Title: LPU83_3171 (Multidrug resistance protein mdtA Multidrug transporter mdtA), Rhizobium favelukesii

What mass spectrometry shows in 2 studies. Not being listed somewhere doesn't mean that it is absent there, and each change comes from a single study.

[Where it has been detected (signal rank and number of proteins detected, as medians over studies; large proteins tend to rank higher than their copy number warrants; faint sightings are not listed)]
- cultured cells | no. 720 of 3300 (1 study)

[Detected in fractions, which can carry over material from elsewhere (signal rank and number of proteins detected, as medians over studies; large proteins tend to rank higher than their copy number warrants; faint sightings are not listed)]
- cultured cells, cytosol | no. 350 of 1800 (1 study)
- cultured cells, culture medium | no. 290 of 1000 (1 study)